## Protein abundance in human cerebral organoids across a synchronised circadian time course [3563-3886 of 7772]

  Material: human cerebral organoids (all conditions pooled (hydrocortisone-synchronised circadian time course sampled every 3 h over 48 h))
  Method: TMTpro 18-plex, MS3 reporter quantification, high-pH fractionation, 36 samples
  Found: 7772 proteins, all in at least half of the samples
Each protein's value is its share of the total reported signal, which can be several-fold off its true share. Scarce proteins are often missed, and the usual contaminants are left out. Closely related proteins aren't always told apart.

Trans-Golgi network integral membrane protein 2 (TGOLN2): 29 ppm; Hamartin (TSC1): 29 ppm; Complex I intermediate-associated protein 30, mitochondrial (NDUFAF1): 29 ppm; Zinc finger protein 618 (ZNF618): 29 ppm; E3 ubiquitin-protein ligase RNF114 (RNF114): 29 ppm; Probable U3 small nucleolar RNA-associated protein 11 (UTP11): 29 ppm; ADP-ribosylation factor-like protein 6-interacting protein 4 (ARL6IP4): 29 ppm; CD2 antigen cytoplasmic tail-binding protein 2 (CD2BP2): 29 ppm; Glutathione S-transferase theta-1 (GSTT1): 29 ppm; Iron-sulfur cluster assembly enzyme ISCU (ISCU): 29 ppm; Importin-11 (IPO11): 29 ppm; Glutathione S-transferase 3, mitochondrial (MGST3): 29 ppm; FERM, ARHGEF and pleckstrin domain-containing protein 2 (FARP2): 29 ppm; Tetratricopeptide repeat protein 4 (TTC4): 29 ppm; Phospholysine phosphohistidine inorganic pyrophosphate phosphatase (LHPP): 29 ppm; Semaphorin-3B (SEMA3B): 29 ppm; Large ribosomal subunit protein uL22m (MRPL22): 29 ppm.
Dolichyl-diphosphooligosaccharide--protein glycosyltransferase subunit MAGT1 (MAGT1): 29 ppm; Protein O-mannose kinase (POMK): 29 ppm; Peroxisomal trans-2-enoyl-CoA reductase (PECR): 29 ppm; RAC-gamma serine/threonine-protein kinase (AKT3): 29 ppm; Glucosamine-6-phosphate deaminase 2 (GNPDA2): 29 ppm; Beta-1,3-N-acetylglucosaminyltransferase lunatic fringe (LFNG): 29 ppm; Proteasome assembly chaperone 1 (PSMG1): 29 ppm; Presenilin-1 (PSEN1): 29 ppm; Small ribosomal subunit protein mS22 (MRPS22): 29 ppm; Leucine-rich repeat transmembrane protein FLRT3 (FLRT3): 29 ppm; [Pyruvate dehydrogenase [acetyl-transferring]]-phosphatase 1, mitochondrial (PDP1): 29 ppm; Arginine/serine-rich coiled-coil protein 2 (RSRC2): 29 ppm; Fructose-2,6-bisphosphatase TIGAR (TIGAR): 29 ppm; Transmembrane prolyl 4-hydroxylase (P4HTM): 29 ppm; Ragulator complex protein LAMTOR4 (LAMTOR4): 29 ppm; cAMP-dependent protein kinase inhibitor alpha (PKIA): 29 ppm; Katanin p60 ATPase-containing subunit A-like 2 (KATNAL2): 29 ppm.
L-dopachrome tautomerase (DCT): 29 ppm; Adenomatous polyposis coli protein (APC): 29 ppm; Slit homolog 2 protein (SLIT2): 29 ppm; Transmembrane protein 132A (TMEM132A): 29 ppm; Signal transducing adapter molecule 2 (STAM2): 29 ppm; Regulator of nonsense transcripts 3B (UPF3B): 29 ppm; Rap1 GTPase-activating protein 1 (RAP1GAP): 29 ppm; Protein SCO2 homolog, mitochondrial (SCO2): 29 ppm; F-box-like/WD repeat-containing protein TBL1X (TBL1X): 29 ppm; Acyl-CoA dehydrogenase family member 11 (ACAD11): 29 ppm; Beta-arrestin-2 (ARRB2): 29 ppm; Leucine-rich repeat-containing protein 20 (LRRC20): 29 ppm; Sorting nexin-9 (SNX9): 28 ppm; Transmembrane protein 70, mitochondrial (TMEM70): 28 ppm; TBC1 domain family member 23 (TBC1D23): 28 ppm; Proline-rich protein 36 (PRR36): 28 ppm; Ubiquitin-conjugating enzyme E2 Q1 (UBE2Q1): 28 ppm.
Integrator complex subunit 13 (INTS13): 28 ppm; Selenide, water dikinase 2 (SEPHS2): 28 ppm; Ras-related protein Rab-28 (RAB28): 28 ppm; Proteasome assembly chaperone 3 (PSMG3): 28 ppm; Large ribosomal subunit protein uL16m (MRPL16): 28 ppm; Janus kinase and microtubule-interacting protein 1 (JAKMIP1): 28 ppm; MOB kinase activator 2 (MOB2): 28 ppm; Stomatin (STOM): 28 ppm; Protein virilizer homolog (VIRMA): 28 ppm; Y+L amino acid transporter 2 (SLC7A6): 28 ppm; Secreted frizzled-related protein 2 (SFRP2): 28 ppm; Ras-related C3 botulinum toxin substrate 3 (RAC3): 28 ppm; A-type potassium channel modulatory protein DPP6 (DPP6): 28 ppm; BDNF/NT-3 growth factors receptor (NTRK2): 28 ppm; Plexin-A3 (PLXNA3): 28 ppm; Lysine-rich nucleolar protein 1 (KNOP1): 28 ppm; Midkine (MDK): 28 ppm.
BRCA1-associated protein (BRAP): 28 ppm; TBC1 domain family member 5 (TBC1D5): 28 ppm; TOM1-like protein 2 (TOM1L2): 28 ppm; Dimethyladenosine transferase (DIMT1): 28 ppm; Major vault protein (MVP): 28 ppm; Podocalyxin-like protein 2 (PODXL2): 28 ppm; ADP-dependent glucokinase (ADPGK): 28 ppm; Prostaglandin reductase 2 (PTGR2): 28 ppm; Transcriptional regulator QRICH1 (QRICH1): 28 ppm; Serine/threonine-protein kinase 4 (STK4): 28 ppm; Deoxyribonuclease-2-alpha (DNASE2): 28 ppm; Proteasome activator complex subunit 4 (PSME4): 28 ppm; WD repeat-containing protein 19 (WDR19): 28 ppm; Sideroflexin-4 (SFXN4): 28 ppm; Kelch-like protein 14 (KLHL14): 28 ppm; Rab GTPase-binding effector protein 2 (RABEP2): 28 ppm; Golgi-resident adenosine 3',5'-bisphosphate 3'-phosphatase (BPNT2): 28 ppm.
Clustered mitochondria protein homolog (CLUH): 28 ppm; TSC22 domain family protein 3 (TSC22D3): 28 ppm; NADH dehydrogenase [ubiquinone] 1 beta subcomplex subunit 3 (NDUFB3): 28 ppm; Cytoplasmic protein NCK2 (NCK2): 28 ppm; Neutral cholesterol ester hydrolase 1 (NCEH1): 28 ppm; Sodium/myo-inositol cotransporter (SLC5A3): 28 ppm; Cadherin-4 (CDH4): 28 ppm; Phostensin (PPP1R18): 28 ppm; Uncharacterized protein KIAA0513 (KIAA0513): 28 ppm; Translocator protein (TSPO): 28 ppm; Tetratricopeptide repeat protein 9A (TTC9): 28 ppm; Ubiquitin-like protein ISG15 (ISG15): 27 ppm; Mitochondrial carrier homolog 1 (MTCH1): 27 ppm; Melanoma inhibitory activity protein 2 (MIA2): 27 ppm; Anoctamin-6 (ANO6): 27 ppm; Ras-related protein Rab-30 (RAB30): 27 ppm; Phosphoribosyltransferase domain-containing protein 1 (PRTFDC1): 27 ppm.
Unconventional myosin-Ic (MYO1C): 27 ppm; BRISC and BRCA1-A complex member 1 (BABAM1): 27 ppm; Phosphatidate cytidylyltransferase, mitochondrial (TAMM41): 27 ppm; Kinesin-associated protein 3 (KIFAP3): 27 ppm; Phosphopantothenate--cysteine ligase (PPCS): 27 ppm; Molybdopterin synthase sulfur carrier subunit (MOCS2): 27 ppm; Chondroitin sulfate proteoglycan 5 (CSPG5): 27 ppm; CCHC-type zinc finger nucleic acid binding protein (CNBP): 27 ppm; Transcriptional repressor protein YY1 (YY1): 27 ppm; N-acetylglucosamine-6-phosphate deacetylase (AMDHD2): 27 ppm; NADH dehydrogenase [ubiquinone] 1 beta subcomplex subunit 5, mitochondrial (NDUFB5): 27 ppm; Mitochondrial dicarboxylate carrier (SLC25A10): 27 ppm; Tax1-binding protein 3 (TAX1BP3): 27 ppm; Voltage-dependent L-type calcium channel subunit beta-1 (CACNB1): 27 ppm; Sialate O-acetylesterase (SIAE): 27 ppm; Eukaryotic translation initiation factor 3 subunit G (EIF3G): 27 ppm; Biogenesis of lysosome-related organelles complex 1 subunit 3 (BLOC1S3): 27 ppm.
Interferon-induced protein with tetratricopeptide repeats 5 (IFIT5): 27 ppm; Biogenesis of lysosome-related organelles complex 1 subunit 1 (BLOC1S1): 27 ppm; NEDD4-binding protein 1 (N4BP1): 27 ppm; Thymosin beta-4 (TMSB4X): 27 ppm; Endoplasmic reticulum mannosyl-oligosaccharide 1,2-alpha-mannosidase (MAN1B1): 27 ppm; Rho GTPase-activating protein 17 (ARHGAP17): 27 ppm; WD repeat-containing protein 54 (WDR54): 27 ppm; H/ACA ribonucleoprotein complex subunit 1 (GAR1): 27 ppm; Ras GTPase-activating protein 1 (RASA1): 27 ppm; Bis(5'-nucleosyl)-tetraphosphatase [asymmetrical] (NUDT2): 27 ppm; Transcription factor RFX3 (RFX3): 27 ppm; Cyclic AMP-dependent transcription factor ATF-2 (ATF2): 27 ppm; Tether containing UBX domain for GLUT4 (ASPSCR1): 27 ppm; Oxygen-dependent coproporphyrinogen-III oxidase, mitochondrial (CPOX): 27 ppm; Trafficking protein particle complex subunit 4 (TRAPPC4): 27 ppm; Calcium-binding and coiled-coil domain-containing protein 1 (CALCOCO1): 27 ppm; Vesicle transport protein SEC20 (BNIP1): 27 ppm.
Phosphatidylinositol 4-phosphate 3-kinase C2 domain-containing subunit beta (PIK3C2B): 27 ppm; Ubiquitin carboxyl-terminal hydrolase 4 (USP4): 27 ppm; dCTP pyrophosphatase 1 (DCTPP1): 27 ppm; Testis-expressed protein 2 (TEX2): 27 ppm; FXYD domain-containing ion transport regulator 6 (FXYD6): 27 ppm; U6 snRNA-associated Sm-like protein LSm1 (LSM1): 27 ppm; N(6)-adenosine-methyltransferase catalytic subunit METTL3 (METTL3): 27 ppm; Stromal interaction molecule 2 (STIM2): 27 ppm; Chordin-like protein 1 (CHRDL1): 27 ppm; RNA-binding protein 6 (RBM6): 27 ppm; Protein dpy-30 homolog (DPY30): 27 ppm; Phospholipid transfer protein (PLTP): 27 ppm; Large ribosomal subunit protein mL64 (GADD45GIP1): 27 ppm; Membrane-associated guanylate kinase, WW and PDZ domain-containing protein 2 (MAGI2): 27 ppm; RNA-binding protein 27 (RBM27): 27 ppm; Paired box protein Pax-6 (PAX6): 27 ppm; Histone-lysine N-methyltransferase ASH1L (ASH1L): 27 ppm.
F-box/LRR-repeat protein 20 (FBXL20): 27 ppm; E3 ubiquitin-protein ligase RBBP6 (RBBP6): 27 ppm; Ubiquitin carboxyl-terminal hydrolase 22 (USP22): 27 ppm; RNA polymerase II-associated protein 1 (RPAP1): 27 ppm; Gamma-synuclein (SNCG): 27 ppm; Calcium/calmodulin-dependent protein kinase kinase 2 (CAMKK2): 27 ppm; Cell adhesion molecule 1 (CADM1): 27 ppm; Eukaryotic translation initiation factor 4H (EIF4H): 27 ppm; E3 ubiquitin-protein ligase makorin-2 (MKRN2): 27 ppm; Phospholipid-transporting ATPase IH (ATP11A): 26 ppm; 2-aminoethanethiol dioxygenase (ADO): 26 ppm; Stonin-1 (STON1): 26 ppm; Small nuclear ribonucleoprotein F (SNRPF): 26 ppm; Neuroserpin (SERPINI1): 26 ppm; Tyrosine-protein kinase Yes (YES1): 26 ppm; Fibroblast growth factor receptor 3 (FGFR3): 26 ppm; Queuine tRNA-ribosyltransferase catalytic subunit 1 (QTRT1): 26 ppm.
Transcriptional repressor p66-alpha (GATAD2A): 26 ppm; Serine/threonine-protein phosphatase 2A 56 kDa regulatory subunit beta isoform (PPP2R5B): 26 ppm; High mobility group protein HMG-I/HMG-Y (HMGA1): 26 ppm; 6-phosphofructo-2-kinase/fructose-2,6-bisphosphatase 4 (PFKFB4): 26 ppm; Transmembrane protein 222 (TMEM222): 26 ppm; FAST kinase domain-containing protein 4 (TBRG4): 26 ppm; Peroxisomal acyl-coenzyme A oxidase 3 (ACOX3): 26 ppm; Twisted gastrulation protein homolog 1 (TWSG1): 26 ppm; Mitochondrial peptide methionine sulfoxide reductase (MSRA): 26 ppm; Multimerin-1 (MMRN1): 26 ppm; CAP-Gly domain-containing linker protein 3 (CLIP3): 26 ppm; 1-phosphatidylinositol 4,5-bisphosphate phosphodiesterase beta-3 (PLCB3): 26 ppm; PHD finger protein 14 (PHF14): 26 ppm; EKC/KEOPS complex subunit GON7 (GON7): 26 ppm; NF-kappa-B inhibitor-interacting Ras-like protein 2 (NKIRAS2): 26 ppm; SH3 domain-binding protein 4 (SH3BP4): 26 ppm; Leukocyte receptor cluster member 8 (LENG8): 26 ppm.
Tripartite motif-containing protein 46 (TRIM46): 26 ppm; N-acetylgalactosamine kinase (GALK2): 26 ppm; Macrophage-capping protein (CAPG): 26 ppm; ATP synthase subunit s, mitochondrial (DMAC2L): 26 ppm; Small ribosomal subunit protein mS31 (MRPS31): 26 ppm; PHD finger protein 3 (PHF3): 26 ppm; SPRY domain-containing protein 4 (SPRYD4): 26 ppm; Lysine-specific demethylase 5B (KDM5B): 26 ppm; TBC domain-containing protein kinase-like protein (TBCK): 26 ppm; Matrix-remodeling-associated protein 5 (MXRA5): 26 ppm; Mediator of RNA polymerase II transcription subunit 18 (MED18): 26 ppm; Transforming acidic coiled-coil-containing protein 2 (TACC2): 26 ppm; Vinexin (SORBS3): 26 ppm; Uroporphyrinogen-III synthase (Mgu): 26 ppm; Mast/stem cell growth factor receptor Kit (KIT): 26 ppm; Exosome complex component 10 (EXOSC10): 26 ppm; Wings apart-like protein homolog (WAPL): 26 ppm.
Phosphorylase b kinase regulatory subunit alpha, liver isoform (PHKA2): 26 ppm; Neural cell adhesion molecule L1-like protein (CHL1): 26 ppm; Nonsense-mediated mRNA decay factor SMG8 (SMG8): 26 ppm; Serine/threonine-protein kinase 38 (STK38): 26 ppm; Glycerol-3-phosphate phosphatase (PGP): 26 ppm; Calmin (CLMN): 26 ppm; Phosphatidylinositol 3-kinase regulatory subunit beta (PIK3R2): 26 ppm; Cerebellin-1 (CBLN1): 26 ppm; Solute carrier family 22 member 23 (SLC22A23): 26 ppm; Cytochrome c oxidase subunit 7A2-like, mitochondrial (COX7A2L): 26 ppm; Polyglutamine-binding protein 1 (PQBP1): 26 ppm; Serine/threonine-protein phosphatase 1 regulatory subunit 10 (PPP1R10): 26 ppm; Centrosome-associated protein CEP250 (CEP250): 26 ppm; Liprin-beta-1 (PPFIBP1): 26 ppm; U3 small nucleolar RNA-associated protein 18 homolog (UTP18): 26 ppm; Intraflagellar transport protein 140 homolog (IFT140): 25 ppm; Cytochrome c oxidase subunit 7C, mitochondrial (COX7C): 25 ppm.
Neprilysin (MME): 25 ppm; tRNA endonuclease ANKZF1 (ANKZF1): 25 ppm; Long-chain fatty acid transport protein 3 (SLC27A3): 25 ppm; Deoxycytidine kinase (DCK): 25 ppm; Septin-8 (SEPTIN8): 25 ppm; CTD nuclear envelope phosphatase 1 (CTDNEP1): 25 ppm; GRB10-interacting GYF protein 2 (GIGYF2): 25 ppm; Protein Hook homolog 1 (HOOK1): 25 ppm; Tetratricopeptide repeat protein 28 (TTC28): 25 ppm; Small ribosomal subunit protein uS3m (MRPS24): 25 ppm; NADH dehydrogenase [ubiquinone] 1 beta subcomplex subunit 6 (NDUFB6): 25 ppm; Endophilin-A3 (SH3GL3): 25 ppm; Eukaryotic translation initiation factor 2D (EIF2D): 25 ppm; Zinc finger protein 24 (ZNF24): 25 ppm; Conserved oligomeric Golgi complex subunit 2 (COG2): 25 ppm; Pleckstrin homology domain-containing family A member 7 (PLEKHA7): 25 ppm; Collectin-12 (COLEC12): 25 ppm.
FRAS1-related extracellular matrix protein 2 (FREM2): 25 ppm; CCR4-NOT transcription complex subunit 9 (CNOT9): 25 ppm; Ras-related protein Rab-33B (RAB33B): 25 ppm; G-patch domain and KOW motifs-containing protein (GPKOW): 25 ppm; Endoribonuclease Dicer (DICER1): 25 ppm; Charged multivesicular body protein 1b (CHMP1B): 25 ppm; Galactose mutarotase (GALM): 25 ppm; Nuclear factor NF-kappa-B p105 subunit (NFKB1): 25 ppm; Multivesicular body subunit 12B (MVB12B): 25 ppm; Uveal autoantigen with coiled-coil domains and ankyrin repeats (UACA): 25 ppm; Protein S100-A13 (S100A13): 25 ppm; PDZ domain-containing protein GIPC1 (GIPC1): 25 ppm; Alpha-endosulfine (ENSA): 25 ppm; Uncharacterized protein C1orf50 (C1orf50): 25 ppm; BAG family molecular chaperone regulator 3 (BAG3): 25 ppm; Ankyrin repeat and LEM domain-containing protein 2 (ANKLE2): 25 ppm; START domain-containing protein 10 (STARD10): 25 ppm.
Small ribosomal subunit protein uS10m (MRPS10): 25 ppm; p21-activated protein kinase-interacting protein 1 (PAK1IP1): 25 ppm; WAP, Kazal, immunoglobulin, Kunitz and NTR domain-containing protein 2 (WFIKKN2): 25 ppm; SH3 domain-binding glutamic acid-rich-like protein 2 (SH3BGRL2): 25 ppm; Retrotransposon Gag-like protein 8C (RTL8C): 25 ppm; Trafficking protein particle complex subunit 9 (TRAPPC9): 25 ppm; Eukaryotic translation initiation factor 4E type 2 (EIF4E2): 25 ppm; Elongin-A (ELOA): 25 ppm; Sphingomyelin phosphodiesterase 3 (SMPD3): 25 ppm; Extracellular superoxide dismutase [Cu-Zn] (SOD3): 25 ppm; Dematin (DMTN): 25 ppm; Choline-phosphate cytidylyltransferase A (PCYT1A): 25 ppm; Transportin-2 (TNPO2): 25 ppm; Mitochondrial potassium channel (CCDC51): 25 ppm; N-alpha-acetyltransferase 38, NatC auxiliary subunit (NAA38): 25 ppm; L-2-hydroxyglutarate dehydrogenase, mitochondrial (L2HGDH): 25 ppm; Protein PRRC2B (PRRC2B): 25 ppm.
CTD small phosphatase-like protein 2 (CTDSPL2): 25 ppm; Selenocysteine lyase (SCLY): 25 ppm; Diacylglycerol lipase-beta (DAGLB): 25 ppm; Rab11 family-interacting protein 2 (RAB11FIP2): 25 ppm; Histone deacetylase 1 (HDAC1): 24 ppm; Ral guanine nucleotide dissociation stimulator-like 2 (RGL2): 24 ppm; Phosphatidylinositol 3,4,5-trisphosphate-dependent Rac exchanger 1 protein (PREX1): 24 ppm; Large ribosomal subunit protein uL13m (MRPL13): 24 ppm; Cytochrome b-c1 complex subunit 8 (UQCRQ): 24 ppm; Cell division cycle protein 23 homolog (CDC23): 24 ppm; Protein LZIC (LZIC): 24 ppm; Formin-binding protein 1 (FNBP1): 24 ppm; Histone-lysine N-methyltransferase SETMAR (SETMAR): 24 ppm; E3 ubiquitin-protein ligase UBR5 (UBR5): 24 ppm; Polypeptide N-acetylgalactosaminyltransferase 11 (GALNT11): 24 ppm; Exosome complex component RRP42 (EXOSC7): 24 ppm; Large ribosomal subunit protein uL23m (MRPL23): 24 ppm.
Polycomb protein SUZ12 (SUZ12): 24 ppm; Kinesin-like protein KIF13A (KIF13A): 24 ppm; Conserved oligomeric Golgi complex subunit 8 (COG8): 24 ppm; Large ribosomal subunit protein uL2m (MRPL2): 24 ppm; Protein bicaudal D homolog 2 (BICD2): 24 ppm; ADP-ribosylation factor-like protein 6-interacting protein 1 (ARL6IP1): 24 ppm; Reelin (RELN): 24 ppm; Zinc finger protein 185 (ZNF185): 24 ppm; Synergin gamma (SYNRG): 24 ppm; Phosphatidylinositol 3-kinase regulatory subunit alpha (PIK3R1): 24 ppm; Histone deacetylase complex subunit SAP30 (SAP30): 24 ppm; Elongator complex protein 3 (ELP3): 24 ppm; 5'(3')-deoxyribonucleotidase, cytosolic type (NT5C): 24 ppm; Bifunctional polynucleotide phosphatase/kinase (PNKP): 24 ppm; Coiled-coil and C2 domain-containing protein 1A (CC2D1A): 24 ppm; Glutamate receptor-interacting protein 1 (GRIP1): 24 ppm; Mediator of DNA damage checkpoint protein 1 (MDC1): 24 ppm.
Epiphycan (EPYC): 24 ppm, detected in 34 of 36; Sulfite oxidase, mitochondrial (SUOX): 24 ppm; Neurofibromin (NF1): 24 ppm; Palmitoyl thioesterase CPT1C (CPT1C): 24 ppm; Beta-1,3-glucosyltransferase (B3GLCT): 24 ppm; Casein kinase I isoform gamma-3 (CSNK1G3): 24 ppm; Arf-GAP with coiled-coil, ANK repeat and PH domain-containing protein 2 (ACAP2): 24 ppm; ADP-ribose glycohydrolase OARD1 (OARD1): 24 ppm; Calmodulin regulator protein PCP4 (PCP4): 24 ppm; Protein kinase C iota type (PRKCI): 24 ppm; Zinc finger protein ubi-d4 (DPF2): 24 ppm; Histone acetyltransferase type B catalytic subunit (HAT1): 24 ppm; NAC-alpha domain-containing protein 1 (NACAD): 24 ppm; Complexin-2 (CPLX2): 24 ppm; Serine/threonine-protein phosphatase 4 catalytic subunit (PPP4C): 24 ppm; Excitatory amino acid transporter 2 (SLC1A2): 24 ppm; Spermatogenesis-associated protein 20 (SPATA20): 24 ppm.
Intraflagellar transport protein 88 homolog (IFT88): 24 ppm.